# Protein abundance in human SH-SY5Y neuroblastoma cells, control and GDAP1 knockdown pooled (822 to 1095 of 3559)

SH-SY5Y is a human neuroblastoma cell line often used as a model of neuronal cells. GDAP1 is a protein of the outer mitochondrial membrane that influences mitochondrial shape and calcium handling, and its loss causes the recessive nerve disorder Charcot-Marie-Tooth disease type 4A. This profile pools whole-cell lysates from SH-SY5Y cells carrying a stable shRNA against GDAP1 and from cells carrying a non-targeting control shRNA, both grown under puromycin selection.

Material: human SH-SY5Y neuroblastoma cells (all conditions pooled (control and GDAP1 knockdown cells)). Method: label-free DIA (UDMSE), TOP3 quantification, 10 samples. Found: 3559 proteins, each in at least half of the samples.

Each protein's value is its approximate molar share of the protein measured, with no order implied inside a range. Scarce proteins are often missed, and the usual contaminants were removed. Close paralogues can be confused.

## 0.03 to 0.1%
gene,description
ACADM,"Medium-chain specific acyl-CoA dehydrogenase, mitochondrial"
ACTB,"Actin, cytoplasmic 1"
ADAMTSL3,ADAMTS-like protein 3
ADAR,Double-stranded RNA-specific adenosine deaminase
AGPS,"Alkyldihydroxyacetonephosphate synthase, peroxisomal"
AIMP2,Aminoacyl tRNA synthase complex-interacting multifunctional protein 2
AK1,Adenylate kinase isoenzyme 1
AK9,Adenylate kinase 9
AKAP13,A-kinase anchor protein 13
ALDH9A1,4-trimethylaminobutyraldehyde dehydrogenase
ANKRD36C,Ankyrin repeat domain-containing protein 36C
ANO1,Anoctamin-1
API5,Apoptosis inhibitor 5
ARCN1,Coatomer subunit delta
ARFGEF3,Brefeldin A-inhibited guanine nucleotide-exchange protein 3
ARHGAP17,Rho GTPase-activating protein 17
ARPC3,Actin-related protein 2/3 complex subunit 3
ATP11A,Phospholipid-transporting ATPase IH
ATP6V1B2,"V-type proton ATPase subunit B, brain isoform"
ATXN10,Ataxin-10
BRD10,Uncharacterized bromodomain-containing protein 10
BUB3,Mitotic checkpoint protein BUB3
CACNA1I,Voltage-dependent T-type calcium channel subunit alpha-1I
CAPN1,Calpain-1 catalytic subunit
CAPN2,Calpain-2 catalytic subunit
CAPZA2,F-actin-capping protein subunit alpha-2
CARHSP1,Calcium-regulated heat-stable protein 1
CDC5L,Cell division cycle 5-like protein
CDK5,Cyclin-dependent kinase 5
CENPE,Centromere-associated protein E
CEP162,Centrosomal protein of 162 kDa
CFAP65,Cilia- and flagella-associated protein 65
CHLSN,Protein cholesin
CLIP2,CAP-Gly domain-containing linker protein 2
CORO1C,Coronin-1C
CUTA,Protein CutA
DCTN1,Dynactin subunit 1
DDAH2,Putative hydrolase DDAH2
DDX18,ATP-dependent RNA helicase DDX18
DDX6,Probable ATP-dependent RNA helicase DDX6
DDX60L,Probable ATP-dependent RNA helicase DDX60-like
DHCR7,7-dehydrocholesterol reductase
DMXL1,DmX-like protein 1
DNAH3,Dynein axonemal heavy chain 3
DNAJC9,DnaJ homolog subfamily C member 9
DNM1L,Dynamin-1-like protein
DOCK4,Dedicator of cytokinesis protein 4
DOP1A,Protein DOP1A
DOP1B,Protein DOP1B
DPP3,Dipeptidyl peptidase 3
DYNC1I2,Cytoplasmic dynein 1 intermediate chain 2
DYNLRB1,Dynein light chain roadblock-type 1
EIF1,Eukaryotic translation initiation factor 1
EIF2A,Eukaryotic translation initiation factor 2A
EIF3E,Eukaryotic translation initiation factor 3 subunit E
EIF5A2,Eukaryotic translation initiation factor 5A-2
ELAVL4,ELAV-like protein 4
ELOB,Elongin-B
ERLIN2,Erlin-2
ERP44,Endoplasmic reticulum resident protein 44
ETFB,Electron transfer flavoprotein subunit beta
FAM98B,Protein FAM98B
FARP1,"FERM, ARHGEF and pleckstrin domain-containing protein 1"
FBL,rRNA 2'-O-methyltransferase fibrillarin
FKBP2,Peptidyl-prolyl cis-trans isomerase FKBP2
FKBP3,Peptidyl-prolyl cis-trans isomerase FKBP3
FTSJ3,pre-rRNA 2'-O-ribose RNA methyltransferase FTSJ3
GCC2,GRIP and coiled-coil domain-containing protein 2
GFM1,"Elongation factor G, mitochondrial"
GGCT,Gamma-glutamylcyclotransferase
GLO1,Lactoylglutathione lyase
GLRX3,Glutaredoxin-3
GLUD1,"Glutamate dehydrogenase 1, mitochondrial"
GNPDA1,Glucosamine-6-phosphate deaminase 1
GSPT1,Eukaryotic peptide chain release factor GTP-binding subunit ERF3A
GSTO1,Glutathione S-transferase omega-1
HECTD4,Probable E3 ubiquitin-protein ligase HECTD4
HMGN1,Non-histone chromosomal protein HMG-14
HNRNPUL1,Heterogeneous nuclear ribonucleoprotein U-like protein 1
HSD17B11,Estradiol 17-beta-dehydrogenase 11
HTATSF1,17S U2 SnRNP complex component HTATSF1
ISYNA1,Inositol-3-phosphate synthase 1
ITPR3,"Inositol 1,4,5-trisphosphate-gated calcium channel ITPR3"
KHDRBS1,"KH domain-containing, RNA-binding, signal transduction-associated protein 1"
KIF14,Kinesin-like protein KIF14
KTN1,Kinectin
LETM1,Mitochondrial proton/calcium exchanger protein
LMAN2,Vesicular integral-membrane protein VIP36
LRRC47,Leucine-rich repeat-containing protein 47
ME2,"NAD-dependent malic enzyme, mitochondrial"
MGST3,"Glutathione S-transferase 3, mitochondrial"
MSI2,RNA-binding protein Musashi homolog 2
MTDH,Protein LYRIC
MYH11,Myosin-11
NAE1,NEDD8-activating enzyme E1 regulatory subunit
NCAM1,Neural cell adhesion molecule 1
NCAPD2,Condensin complex subunit 1
NCBP1,Nuclear cap-binding protein subunit 1
NCBP2,Nuclear cap-binding protein subunit 2
NPLOC4,Nuclear protein localization protein 4 homolog
NUTF2,Nuclear transport factor 2
PABPC4,Polyadenylate-binding protein 4
PFAS,Phosphoribosylformylglycinamidine synthase
PFDN2,Prefoldin subunit 2
PHYHIPL,Phytanoyl-CoA hydroxylase-interacting protein-like
PLEC,Plectin
POTEE,POTE ankyrin domain family member E
POTEG,POTE ankyrin domain family member G
PPP1CB,Serine/threonine-protein phosphatase PP1-beta catalytic subunit
PPP5C,Serine/threonine-protein phosphatase 5
PRPS1,Ribose-phosphate pyrophosphokinase 1
PSIP1,PC4 and SFRS1-interacting protein
PSMA3,Proteasome subunit alpha type-3
PSMB4,Proteasome subunit beta type-4
PSMB7,Proteasome subunit beta type-7
PSMD7,26S proteasome non-ATPase regulatory subunit 7
RAB35,Ras-related protein Rab-35
RAB5C,Ras-related protein Rab-5C
RAC1,Ras-related C3 botulinum toxin substrate 1
RAE1,mRNA export factor RAE1
RALGAPA1,Ral GTPase-activating protein subunit alpha-1
RANBP2,E3 SUMO-protein ligase RanBP2
RBBP7,Histone-binding protein RBBP7
RBM14,RNA-binding protein 14
RBM8A,RNA-binding protein 8A
RCC2,Protein RCC2
RGPD8,RANBP2-like and GRIP domain-containing protein 8
RHEB,GTP-binding protein Rheb
RNF213,E3 ubiquitin-protein ligase RNF213
RPA1,Replication protein A 70 kDa DNA-binding subunit
RPL19,Large ribosomal subunit protein eL19
RPL21,Large ribosomal subunit protein eL21
RPL37A,Large ribosomal subunit protein eL43
RPS29,Small ribosomal subunit protein uS14
RPS6KA5,Ribosomal protein S6 kinase alpha-5
RRM1,Ribonucleoside-diphosphate reductase large subunit
RTRAF,"RNA transcription, translation and transport factor protein"
SAFB,Scaffold attachment factor B1
SCAMP3,Secretory carrier-associated membrane protein 3
SCYL2,SCY1-like protein 2
SEC13,Protein SEC13 homolog
SEPTIN11,Septin-11
SF3B2,Splicing factor 3B subunit 2
SGTA,Small glutamine-rich tetratricopeptide repeat-containing protein alpha
SH3BGRL,Adapter SH3BGRL
SKIC8,Superkiller complex protein 8
SMARCA5,SWI/SNF-related matrix-associated actin-dependent regulator of chromatin subfamily A member 5
SMC3,Structural maintenance of chromosomes protein 3
SMS,Spermine synthase
SNAPC4,snRNA-activating protein complex subunit 4
SNRNP70,U1 small nuclear ribonucleoprotein 70 kDa
SORD,Sorbitol dehydrogenase
SPTBN4,"Spectrin beta chain, non-erythrocytic 4"
SRP68,Signal recognition particle subunit SRP68
SRPRB,Signal recognition particle receptor subunit beta
SRRT,Serrate RNA effector molecule homolog
SRSF9,Serine/arginine-rich splicing factor 9
SSR3,Translocon-associated protein subunit gamma
TMT1A,Thiol S-methyltransferase TMT1A
TOMM40,Mitochondrial import receptor subunit TOM40 homolog
TOMM70,Mitochondrial import receptor subunit TOM70
TOP1,DNA topoisomerase 1
TSN,Translin
TUBB2A,Tubulin beta-2A chain
TXNDC5,Thioredoxin domain-containing protein 5
UBE2D3,Ubiquitin-conjugating enzyme E2 D3
UBE2L3,Ubiquitin-conjugating enzyme E2 L3
UBE2V2,Ubiquitin-conjugating enzyme E2 variant 2
UGGT1,UDP-glucose:glycoprotein glucosyltransferase 1
USH2A,Usherin
UTRN,Utrophin
VKORC1,Vitamin K epoxide reductase complex subunit 1
VWA8,von Willebrand factor A domain-containing protein 8
WDR11,WD repeat-containing protein 11
XPNPEP1,Xaa-Pro aminopeptidase 1
XPO5,Exportin-5

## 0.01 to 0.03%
symbol,description
ABCE1,ATP-binding cassette sub-family E member 1
AKR1A1,Aldo-keto reductase family 1 member A1
ANXA4,Annexin A4
ANXA7,Annexin A7
AP2B1,AP-2 complex subunit beta
AP3B1,AP-3 complex subunit beta-1
APC,Adenomatous polyposis coli protein
ARF4,ADP-ribosylation factor 4
ATP5PB,"ATP synthase peripheral stalk subunit b, mitochondrial"
ATRX,Transcriptional regulator ATRX
BCAT1,"Branched-chain-amino-acid aminotransferase, cytosolic"
BROX,BRO1 domain-containing protein BROX
BTF3L4,Transcription factor BTF3 homolog 4
C11orf96,Uncharacterized protein C11orf96
C3,Complement C3
CASP3,Caspase-3
CCDC180,Coiled-coil domain-containing protein 180
CCDC7,Coiled-coil domain-containing protein 7
CFL2,Cofilin-2
CNDP2,Cytosolic non-specific dipeptidase
CNRIP1,CB1 cannabinoid receptor-interacting protein 1
COL7A1,Collagen alpha-1(VII) chain
COPS4,COP9 signalosome complex subunit 4
CRKL,Crk-like protein
DBI,Acyl-CoA-binding protein
DNAJA2,DnaJ homolog subfamily A member 2
DNAJB1,DnaJ homolog subfamily B member 1
DPF2,Zinc finger protein ubi-d4
EIF3J,Eukaryotic translation initiation factor 3 subunit J
EIF4A2,Eukaryotic initiation factor 4A-II
EIF4E,Eukaryotic translation initiation factor 4E
EPHB1,Ephrin type-B receptor 1
FKBP8,Peptidyl-prolyl cis-trans isomerase FKBP8
FRMPD4,FERM and PDZ domain-containing protein 4
GFPT1,Glutamine--fructose-6-phosphate aminotransferase [isomerizing] 1
GGH,Gamma-glutamyl hydrolase
GLOD4,Glyoxalase domain-containing protein 4
GORASP2,Golgi reassembly-stacking protein 2
GSTK1,Glutathione S-transferase kappa 1
HACD3,Very-long-chain (3R)-3-hydroxyacyl-CoA dehydratase 3
HADH,"Hydroxyacyl-coenzyme A dehydrogenase, mitochondrial"
HSP90B2P,Putative endoplasmin-like protein
ITPR1,"Inositol 1,4,5-trisphosphate-gated calcium channel ITPR1"
LMAN1,Protein ERGIC-53
LUC7L3,Luc7-like protein 3
LYN,Tyrosine-protein kinase Lyn
ME1,NADP-dependent malic enzyme
MSH2,DNA mismatch repair protein Msh2
NAMPT,Nicotinamide phosphoribosyltransferase
NSF,Vesicle-fusing ATPase
OXSR1,Serine/threonine-protein kinase OSR1
P4HA1,Prolyl 4-hydroxylase subunit alpha-1
PIEZO2,Piezo-type mechanosensitive ion channel component 2
PLAA,Phospholipase A-2-activating protein
POLR2H,"DNA-directed RNA polymerases I, II, and III subunit RPABC3"
POTEI,POTE ankyrin domain family member I
PPM1B,Protein phosphatase 1B
PPP2R5E,Serine/threonine-protein phosphatase 2A 56 kDa regulatory subunit epsilon isoform
PSMD10,26S proteasome non-ATPase regulatory subunit 10
PSME2,Proteasome activator complex subunit 2
PSME4,Proteasome activator complex subunit 4
PSPH,Phosphoserine phosphatase
PYCR1,"Pyrroline-5-carboxylate reductase 1, mitochondrial"
PYGB,"Glycogen phosphorylase, brain form"
RAD50,DNA repair protein RAD50
RALY,RNA-binding protein Raly
RAP1B,Ras-related protein Rap-1b
RBM4,RNA-binding protein 4
RO60,RNA-binding protein RO60
RPL35,Large ribosomal subunit protein uL29
RPS23,Small ribosomal subunit protein uS12
SARS1,"Serine--tRNA ligase, cytoplasmic"
SEC23B,Protein transport protein Sec23B
SF1,Splicing factor 1
SF3B6,Splicing factor 3B subunit 6
SFXN1,Sideroflexin-1
SLIRP,"SRA stem-loop-interacting RNA-binding protein, mitochondrial"
SNX32,Sorting nexin-32
SPAG9,C-Jun-amino-terminal kinase-interacting protein 4
SPCS2,Signal peptidase complex subunit 2
SPTBN2,"Spectrin beta chain, non-erythrocytic 2"
SRP19,Signal recognition particle 19 kDa protein
SRRM2,Serine/arginine repetitive matrix protein 2
STT3A,Dolichyl-diphosphooligosaccharide--protein glycosyltransferase subunit STT3A
STXBP1,Syntaxin-binding protein 1
SYDE2,Rho GTPase-activating protein SYDE2
TAF15,TATA-binding protein-associated factor 2N
TARDBP,TAR DNA-binding protein 43
TFRC,Transferrin receptor protein 1
TMED2,Transmembrane emp24 domain-containing protein 2
TMOD1,Tropomodulin-1
TMX1,Thioredoxin-related transmembrane protein 1
TWF1,Twinfilin-1
UNC13C,Protein unc-13 homolog C
UQCRC1,"Cytochrome b-c1 complex subunit 1, mitochondrial"
USP7,Ubiquitin carboxyl-terminal hydrolase 7
VAPB,Vesicle-associated membrane protein-associated protein B/C
XPO7,Exportin-7